**Sus scrofa HMG20A (High mobility group protein 20A) [A0A4X1TVY3]**

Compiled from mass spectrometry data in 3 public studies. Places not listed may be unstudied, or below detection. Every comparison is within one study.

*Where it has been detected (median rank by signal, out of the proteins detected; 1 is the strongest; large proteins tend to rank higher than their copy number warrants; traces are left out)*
• granulosa cells	#2400 of 4300 (1 study)
• anterior pituitary cells	#4000 of 6400 (1 study)
• pancreatic ductal organoids	#4700 of 8300 (1 study)